Macaca fascicularis SUCLG2 – Succinate--CoA ligase

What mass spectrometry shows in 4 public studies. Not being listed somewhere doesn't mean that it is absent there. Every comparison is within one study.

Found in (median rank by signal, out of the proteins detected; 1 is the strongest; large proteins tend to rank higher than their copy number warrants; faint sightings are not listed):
• liver  no. 220 of 4300 (1 study)
• sperm  no. 360 of 1500 (1 study)
• spinal cord  no. 750 of 5200 (1 study)
• cerebral cortex  no. 1500 of 5300 (1 study)

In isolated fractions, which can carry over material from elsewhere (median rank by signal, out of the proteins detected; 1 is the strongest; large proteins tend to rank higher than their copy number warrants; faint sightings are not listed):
• cerebral cortex, synaptosomes  no. 930 of 7900 (1 study)